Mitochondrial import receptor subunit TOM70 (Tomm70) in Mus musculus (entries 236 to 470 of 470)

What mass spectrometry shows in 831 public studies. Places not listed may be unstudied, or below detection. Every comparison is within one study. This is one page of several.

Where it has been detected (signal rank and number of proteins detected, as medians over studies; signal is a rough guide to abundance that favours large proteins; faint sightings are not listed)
* Paneth cells [#1300 of 4600 (1 study)]
* sublingual gland [#1200 of 3900 (1 study)]
* cardiomyocytes [#840 of 1800 (3 studies, 370 to 900)]
* astrocytes [#1600 of 6800 (2 studies, 1600 to 1700)]
* bone marrow monocytes [#1300 of 4100 (1 study)]
* cancer-associated fibroblasts [#1500 of 5500 (1 study)]
* γδT17 cells [#1600 of 6100 (1 study)]
* soleus muscle [#1400 of 4500 (6 studies, 600 to 1500)]
* cultured microglia [#1700 of 7000 (1 study)]
* lung [#1500 of 5700 (16 studies, middle half 1200 to 1900)]
* skeletal muscle [#1200 of 3300 (13 studies, middle half 790 to 1300)]
* naive CD8+ T cells [#1400 of 4700 (2 studies, 1100 to 1700)]
* colon [#1200 of 3400 (11 studies, middle half 1100 to 1600)]
* Pfa1 embryonic fibroblasts [#910 of 1900 (1 study)]
* tail tendon [#1000 of 2300 (1 study)]
* extensor digitorum longus muscle [#1200 of 3400 (2 studies, 620 to 1800)]
* intestinal villus [#670 of 1000 (1 study)]
* granulosa cells [#1200 of 3200 (1 study)]
* full-grown oocytes [#1200 of 3200 (2 studies)]
* peritoneal macrophages [#1700 of 6800 (1 study)]
* C2C12 myotubes [#1300 of 3700 (4 studies, 570 to 2200)]
* kidney (Mus musculus with Mouse kidney parvovirus) [#990 of 2100 (1 study)]
* 2-cell embryo [#1000 of 2200 (1 study)]
* cortical cultures [#1400 of 4200 (1 study)]
* muscle-tendon junction [#1300 of 3400 (1 study)]
* lung neutrophils [#1400 of 4000 (2 studies, 920 to 1900)]
* skeletal muscle fibers [#910 of 1700 (2 studies, 790 to 1000)]
* alveolar macrophages [#1400 of 4000 (1 study)]
* Th2 cells [#1900 of 7200 (2 studies, 1200 to 2600)]
* 1-cell embryo [#1100 of 2500 (1 study)]
* cortical cultures (Mus musculus with Human alphaherpesvirus 1) [#1500 of 4100 (1 study)]
* spinal cord macrophages [#2100 of 8400 (1 study)]
* RAW264.7 cells (Mus musculus with Streptococcus suis) [#1200 of 2800 (1 study)]
* paw skin [#1900 of 6900 (2 studies, 1800 to 2100)]
* aorta [#1500 of 4000 (4 studies, 1200 to 1900)]
* bone marrow [#1600 of 4400 (4 studies, 880 to 1800)]
* synovial fluid cells [#1300 of 3100 (1 study)]
* kidney cortex [#960 of 1700 (1 study)]
* liver-recruited macrophages [#1600 of 4600 (1 study)]
* pancreatic epithelial cells [#1700 of 5400 (1 study)]
* Hoxb8-derived neutrophils [#1500 of 3900 (1 study)]
* Hepa 1-6 cells [#2100 of 7800 (1 study)]
* pre-B cells [#1300 of 3000 (2 studies, 920 to 1700)]
* bone marrow-derived dendritic cells [#1300 of 2900 (2 studies, 850 to 1700)]
* neocortex [#1700 of 5100 (1 study)]
* colon enterocytes [#930 of 1500 (1 study)]
* cecal submucosal edema [#1100 of 2100 (1 study)]
* CT26 cells [#1100 of 2100 (1 study)]
* superior mesenteric artery [#1200 of 2400 (1 study)]
* lung tumor-derived cells [#1100 of 1800 (1 study)]
* mast cells [#2000 of 6600 (1 study)]
* colon absorptive progenitor cells [#1000 of 1600 (1 study)]
* tendon [#1500 of 3600 (1 study)]
* colon crypt stem cells [#1000 of 1600 (1 study)]
* mini-oocytes [#2000 of 6000 (1 study)]
* prostate [#1500 of 3100 (2 studies, 1400 to 1500)]
* gastrocnemius muscle [#1600 of 3800 (4 studies, 1600 to 1900)]
* blood myeloid cells [#2100 of 6000 (1 study)]
* midbrain [#1900 of 5100 (1 study)]
* cerebral microvessels [#1300 of 2300 (1 study)]
* aortic root [#1400 of 2400 (1 study)]
* subcutaneous white adipose tissue [#2200 of 6100 (3 studies, 1600 to 2200)]
* activated CD4+ T cells [#1900 of 4600 (2 studies, 1700 to 2100)]
* tibialis anterior muscle [#1200 of 2000 (3 studies, 910 to 1300)]
* forepaw [#1700 of 3500 (1 study)]
* skin [#1600 of 2700 (3 studies, 1200 to 1700)]
* naive CD4+ T cells [#1800 of 3500 (4 studies, 1000 to 2500)]
* small intestine [#2400 of 6000 (2 studies, 2200 to 2500)]
* preosteoclasts [#2300 of 5600 (1 study)]
* renal proximal tubule cells [#1400 of 2000 (1 study)]
* sperm [#2100 of 4600 (2 studies, 1100 to 3100)]
* rectus femoris muscle [#1600 of 2700 (1 study)]
* T-cell blasts [#2000 of 4100 (1 study)]
* hippocampal graft (Homo sapiens with Mus musculus) [#2900 of 7600 (1 study)]
* oocytes and preimplantation embryos [#1800 of 2600 (1 study)]
* induced regulatory T cells [#2400 of 3800 (1 study)]
* iKras PDAC cells [#2800 of 5100 (1 study)]

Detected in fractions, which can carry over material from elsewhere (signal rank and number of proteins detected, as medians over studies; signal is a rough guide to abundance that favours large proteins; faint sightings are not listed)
* hippocampus, autophagic vesicles [#12 of 1800 (1 study)]
* spleen, integral membranes [#46 of 2200 (1 study)]
* cerebral cortex, synaptic fraction [#44 of 1700 (1 study)]
* forebrain, integral membranes [#56 of 1900 (1 study)]
* striatum, synaptic membranes [#75 of 2700 (2 studies, 35 to 120)]
* prefrontal cortex, synaptic membranes [#84 of 3100 (1 study)]
* striatum, synaptic mitochondria [#50 of 1000 (1 study)]
* cerebral cortex, synaptic membranes [#58 of 1100 (1 study)]
* striatum synaptosomes, synaptosomes [#110 of 2500 (1 study)]
* striatum, synaptosomes [#150 of 4300 (2 studies, 80 to 210)]
* brain, membranes [#140 of 3900 (3 studies, 100 to 330)]
* urinary bladder, integral membranes [#98 of 1800 (1 study)]
* cerebral cortex, synaptoneurosomes [#170 of 5500 (2 studies, 170 to 180)]
* brain, synaptic vesicles [#130 of 3100 (1 study)]
* hippocampus, FACS-sorted mossy fiber synaptosomes [#120 of 2400 (1 study)]
* brain, synaptosomes [#120 of 1800 (1 study)]
* cerebral cortex, synaptosomes [#240 of 6400 (2 studies, 100 to 370)]
* brain, mitochondria [#140 of 2400 (3 studies, 120 to 200)]
* intestine, integral membranes [#130 of 1900 (1 study)]
* hippocampus, synaptic membranes [#170 of 2900 (1 study)]
* brain, synaptoneurosomes [#210 of 4300 (1 study)]
* heart, integral membranes [#110 of 1100 (1 study)]
* hippocampus, synaptosomes [#220 of 3900 (6 studies, 13 to 330)]
* GT1-7 cells, light organelle pellet [#240 of 3500 (1 study)]
* retina, membranes [#260 of 4200 (1 study)]
* synaptosomes [#200 of 2300 (2 studies)]
* inferior colliculus, synaptosome-enriched P2 fraction [#290 of 4700 (1 study)]
* cerebellum, synaptic membranes [#240 of 3000 (1 study)]
* striatum, crude synaptosomes [#130 of 830 (1 study)]
* spinal cord, insoluble fraction [#280 of 3800 (1 study)]
* brown adipocytes, mitochondria [#260 of 3200 (1 study)]
* intestinal organoids, mitochondria [#240 of 2700 (1 study)]
* GT1-7 cells, mitochondria [#270 of 3400 (1 study)]
* hippocampus, P2 membrane fraction [#250 of 2900 (1 study)]
* mesothelial cells, membranes [#380 of 6000 (1 study)]
* lung, integral membranes [#240 of 2200 (1 study)]
* primary hepatocytes, insoluble fraction [#250 of 2200 (1 study)]
* embryonic stem cells, cell surface [#170 of 1000 (1 study)]
* kidney, integral membranes [#240 of 1700 (1 study)]
* heart left ventricle, soluble fraction [#410 of 3800 (1 study)]
* liver, mitochondria [#280 of 1600 (5 studies, 220 to 450)]
* gastrocnemius muscle, soluble fraction [#460 of 4300 (1 study)]
* brain, myelin [#260 of 1300 (2 studies, 250 to 270)]
* bone marrow, membranes [#680 of 8500 (1 study)]
* small intestinal epithelial cells, membranes [#600 of 6400 (1 study)]
* kidney, mitochondria [#300 of 1600 (1 study)]
* kidney, extracted fraction [#360 of 2300 (1 study)]
* cerebellar neurons, axons [#250 of 1100 (1 study)]
* brain and spinal cord, myelin [#500 of 4400 (1 study)]
* cortical neuron neurites, neurites [#520 of 4500 (1 study)]
* splenic dendritic cells, intracellular compartment [#300 of 1500 (1 study)]
* brown adipose tissue, mitochondria [#290 of 1200 (5 studies, 140 to 300)]
* retina photoreceptor segments, photoreceptor segments [#470 of 3000 (1 study)]
* cortical neuron soma, soma [#650 of 5800 (1 study)]
* stem cells, chromatin [#560 of 4300 (1 study)]
* C2C12 cells, nucleus [#680 of 5800 (1 study)]
* embryonic stem cells, nucleus [#630 of 4900 (2 studies, 480 to 780)]
* embryonic fibroblasts, membranes [#560 of 3700 (1 study)]
* heart, membranes [#580 of 3800 (2 studies, 450 to 700)]
* heart, mitochondria [#370 of 1300 (3 studies, 250 to 380)]
* neocortex, polysomes [#470 of 2000 (1 study)]
* brain microvessels, microvascular fragments [#1000 of 9100 (1 study)]
* frontal cortex, synaptosomes [#650 of 3000 (1 study)]
* primary myoblasts, cytoplasm [#750 of 3800 (1 study)]
* liver, cytoplasm [#1000 of 6600 (1 study)]
* embryonic stem cells, nuclear extract [#780 of 3800 (1 study)]
* pluripotent stem cells, chromatin [#1000 of 5600 (1 study)]
* pancreas, soluble fraction [#870 of 4000 (1 study)]
* cerebral cortex, cytosol [#1300 of 8200 (1 study)]
* hepatic stellate cells, membranes [#940 of 3900 (1 study)]
* C2C12 cells, cytoplasm [#1400 of 6900 (1 study)]
* liver, membranes [#970 of 3500 (1 study)]
* liver, nuclear extract [#1300 of 6500 (1 study)]
* lung, nuclear extract [#2000 of 7400 (1 study)]
* hippocampus, cytosol [#2200 of 7800 (1 study)]

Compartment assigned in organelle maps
* mitochondrion [cortical neurons, primary neurons, kidney, liver, tibialis anterior muscle, E14TG2a cells]

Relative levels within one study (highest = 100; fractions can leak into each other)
* left ventricle 100, right ventricle 98, left atrium 47, right atrium 36
* cerebellum 100, telencephalon 66, spleen 46, skeletal muscle 30, down to heart 13
* brain 100, liver 43, kidney 31
* kidney 100, lung 74, thymus 52, spleen 36
* brain 100, liver 54, kidney 46
* brain 100, stomach 27, large intestine 25, gonadal adipose tissue 24, down to skeletal muscle 10
* dorsal spinal cord 100, dorsal root ganglion 49, sciatic nerve 31, paw skin 17
* fractions of neural stem cells: nucleus 100, whole 86, cytosol 50
* fractions of 4T1 cells: 2800 g pellet 100, blebbisomes 61, large extracellular vesicles 51, small extracellular vesicles 8, down to motile vesicles 4

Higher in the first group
* blastocysts from C57BL/6J female x PWK/PhJ male mice, cultured in vitro from 8-cell embryos vs full-grown oocytes of C57BL/6J female mice | blastocyst vs full-grown oocyte | 1.9× (n=2)
* single pre-implantation mouse embryos | FOXO inhibitor vs none, both under mTOR inhibitor for 5 days | 1.5× (n=4)
* brain of C57BL/6J mice | 4 weeks vs 1 week of age | 2.1× (n=9)
* crude mitochondrial fraction from brown adipose tissue of adult mice | cold (6 °C) for 24 h vs thermoneutrality (30 °C) | 1.5× (n=3)
* brown adipose tissue of mice | 12 weeks high-fat diet vs chow diet, in wild type | 1.6× (n=4)
* primary CD4+ T cells from mice transduced with an empty vector | CD3/CD28 activation for 24 h vs non-stimulated, empty vector | 1.6× (n=4)
* primary CD4+ T cells from mice transduced with an empty vector | CD3/CD28 activation for 48 h vs non-stimulated, empty vector | 1.9× (n=4)
* mouse embryonic fibroblasts and early iPSC colonies during reprogramming with Yamanaka factors | CYLD-deficient vs wild-type, day 3 of reprogramming | 1.5× (n=3)
* mouse embryonic fibroblasts and early iPSC colonies during reprogramming with Yamanaka factors | CYLD-deficient vs wild-type, day 4 of reprogramming | 1.6× (n=3)
* mouse E14Tg2a embryonic stem cells | CHIR99021 only (PD0325901 withdrawn) for 3 days vs 2iL | 1.8× (n=3)
* gastrocnemius muscle of adult male mice | COX10 knockout vs wild type | 1.7× (n=3)
* ultrapure mitochondria isolated from hearts of 17-week-old mice | Ssbp1 knockout vs control | 1.6× (n=5)
* heart of young mice | cardiac-specific Cox10 knockout vs wild type | 1.3× (n=5)
* Percoll-purified mitochondria from hearts of mice | Tfam knockout vs control | 1.7× (n=2)
* Percoll-purified mitochondria from hearts of mice | Twnk knockout vs control | 1.6× (n=3)
* heart tissue of mice | Barth syndrome model vs wild type, both given solvent | 1.9× (n=3)
* mitochondria isolated from liver of adult C3H/HeJ mice | DEN-induced tumor vs saline-treated liver | 4.6× (n=8)
* mitochondria isolated from liver of adult C3H/HeJ mice | DEN-induced tumor vs nontumor tissue of DEN-treated mice | 3.1× (n=9)
* liver of mice | liver-specific Lonp1 knockout vs wild type | 1.7× (n=3)
* mouse NIH/3T3 fibroblasts | cycloheximide vs control | 1.6× (n=4)
* primary hepatocytes isolated from liver of adult male C57BL/6NTac mice and 2D-cultured vs liver of adult male C57BL/6NTac mice | 24 h 2D culture of primary hepatocytes vs whole liver | 2.2× (n=8)
* subcutaneous white adipose tissue of male C57BL/6J mice | cold (5 °C) vs thermoneutral (30 °C), 3 weeks | 1.9× (n=5)
* white adipose tissue of mice | 5% protein vs 20% protein diet, both high-carbohydrate, wild type | 1.6× (n=4)

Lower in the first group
* 3T3-L1 adipocytes differentiated in culture | Lactobacillus reuteri lysate vs untreated, day 8 of differentiation | 1.7× (n=4)
* secreted proteins in concentrated culture supernatant of mouse 9091 pancreatic cancer cells | trametinib plus nintedanib (7 days) vs untreated | quantified only in 9091 control (n=3)
* splenic CD23+ B cells from mice, purified and stimulated in vitro | TLR9 ligand added vs none, in wild-type B cells stimulated with anti-IgM and anti-CD40 | 1.4× (n=4)
* splenic CD23+ B cells from mice, purified and stimulated in vitro | TLR9 ligand added vs none, in Rock1 knockout B cells stimulated with anti-IgM and anti-CD40 | 1.4× (n=4)
* B cells purified from lymph nodes of adult C57BL/6 mice | anti-CD40 + IL-4 (40 h) vs naive | 1.6× (n=3)
* naive CD4 T cells sorted from lymph nodes of mice | Cct8 knockout vs wild type, resting | 2.2× (n=3)
* in vitro activated cytotoxic T lymphocytes from mouse, maintained in IL-2 | Usp30 knockout vs wild type, IL-2 maintained | 1.6× (n=4)
* epididymal visceral white adipose tissue of mice | 4 weeks high-fat diet then 4 weeks chow vs 8 weeks regular chow | 2.1× (n=5)
* medium conditioned for 24 h by gonadal white adipose tissue adipocytes from high-fat-diet-fed mice | medium from Atg7 knockout adipocytes vs medium from wild type adipocytes, both on high-fat diet | 1.5× (n=4)
* NP-40 soluble fraction of left ventricles of 14-17 week old mice | Rbm20 P635L knock-in vs wild type | 1.3× (n=6)
* NP-40 soluble fraction of left ventricles of 14-17 week old mice | Rbm20 R636Q knock-in vs wild type | 1.4× (n=6)
* kidney of adult mice | unilateral ureteral obstruction vs sham operation | 3.5× (n=5)
* whole lenses of postnatal day 30 C57BL/6J mice vs whole lenses of postnatal day 1 C57BL/6J mice | postnatal day 30 vs postnatal day 1, wild type | 1.5× (n=3)
* liver of male C57BL/6 mice | CCl4 vs olive oil control | 1.3× (n=3)
* cytoplasmic fraction of livers from 3-month-old C57BL/6 mice | hepatocyte-specific Atg7 knockout vs control | 2.2×
* oocyte-like cells (mini-oocytes) induced in culture from mouse embryonic stem cells vs fully grown oocytes collected from ovaries of mice | 4F mini-oocytes (day 21) vs in vivo fully grown oocytes | 2.2× (n=3)
* oocytes isolated from mouse ovaries | postnatal day 5 vs day 2 | 1.6× (n=6)

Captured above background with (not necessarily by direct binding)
* affinity pull-downs from cultured mouse cells | TUBA4A pull-down vs GFP alone | quantified only in TUBA4A bait (n=8)
* EU-RNA click-chemistry pull-downs from mouse embryonic stem cells | EU-labelled vs no-EU control, 0 h of NANOG degradation | quantified only in EU 0 h (n=3)
* anti-FLAG pull-downs from testis of adult mice | FLAG knock-in pull-down vs control pull-down | quantified only in FLAG knock-in (n=2)

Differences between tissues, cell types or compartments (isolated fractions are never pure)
* extracellular vesicles from mouse 4T1 breast cancer cells | MoVes vs large EVs | 16× lower (n=3)
* Mus musculus | isolated brain endothelial cells vs full brain tissue | 3.3× lower (n=4)
* Mus musculus | GFP-positive interneurons vs GFP-negative cells, both from sham mice | 1.5× lower (n=6)
* Mus musculus | GFP-positive interneurons vs GFP-negative cells, both sham | 2.2× lower (n=6)
* Mus musculus | dorsal spinal cord vs dorsal root ganglia | 2.1× higher (n=6)
* Mus musculus mitochondria | heart vs brown adipose tissue | 1.6× lower (n=5)
* Mus musculus | kidney vs brain | 3.3× lower (n=2)
* Mus musculus | kidney vs brain | 2.2× lower (n=2)
* Mus musculus nuclear extract | kidney vs liver, ZT4 | 2.1× lower (n=3)
* Mus musculus nuclear extract | kidney vs liver, ZT10 | 1.9× lower (n=3)
* heart tissue of mice | left atrium vs left ventricle | 2× lower (n=3)
* Mus musculus | liver vs brain | 2.3× lower (n=2)
* Mus musculus | liver vs brain | 1.9× lower (n=2)
* Mus musculus | lung vs kidney | 1.6× lower (n=3)
* Mus musculus nuclear extract | lung vs liver, ZT10 | 1.9× lower (n=3)
* mouse neural stem cells | nucleus vs cytosol | 1.9× higher (n=4)
* Mus musculus | outer nuclear layer vs photoreceptor segments, in control mice | 8.3× lower (n=6)
* heart tissue of mice | right atrium vs right ventricle | 2.7× lower (n=3)
* Mus musculus | epithelial cell-enriched fraction vs whole jejunum tissue | 1.6× higher (n=9)
* Mus musculus T-cell blasts | TIS vs parental cell lysate | quantified only in CD4 T cells (n=3)
* Mus musculus T-cell blasts | exosomes vs parental cell lysate | quantified only in CD8 T cells (n=3)
* Mus musculus | telencephalon vs cerebellum | 1.6× lower (n=4)

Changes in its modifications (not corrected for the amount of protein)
* S105 phosphorylation (Q9CZW5): mouse Ba/F3 pro-B cells expressing JAK2 | ruxolitinib and EPO vs EPO alone, wild-type JAK2 | 4.6× higher (n=4)
* S108 phosphorylation (Q9CZW5): mouse Ba/F3 pro-B cells expressing JAK2 | EPO vs untreated, wild-type JAK2 | 2.3× lower (n=4)
* S108 phosphorylation (Q9CZW5): mouse Ba/F3 cells expressing FLT3-ITD with the insertion in the juxtamembrane domain | quizartinib (1.5 h) vs untreated | 2.8× lower (n=4)
* S112 phosphorylation (Q9CZW5): mouse 3T3-L1 adipocytes differentiated in culture | insulin (100 nM, 10 min) vs no insulin, in MPQ-treated cells | quantified only in MPQ insulin (n=4)
* S78 phosphorylation (Q9CZW5): cultured hippocampal neurons from mouse embryos (DIV21) | high KCl (56 mM, 5 min) vs low KCl (5.6 mM, 5 min) | 2.9× higher (n=4)
* S84 phosphorylation (Q9CZW5): cultured hippocampal neurons from mouse embryos (DIV21) | high KCl (56 mM, 5 min) vs low KCl (5.6 mM, 5 min) | 2.2× higher (n=4)
* S94 phosphorylation (Q9CZW5): mouse Ba/F3 pro-B cells expressing JAK2 | ruxolitinib and EPO vs EPO alone, wild-type JAK2 | 1.7× higher (n=4)
* S94 phosphorylation (Q9CZW5): cortex of 4-6 week-old mice | TrkC D240A;D242A knock-in vs wild type | 1.5× lower (n=4)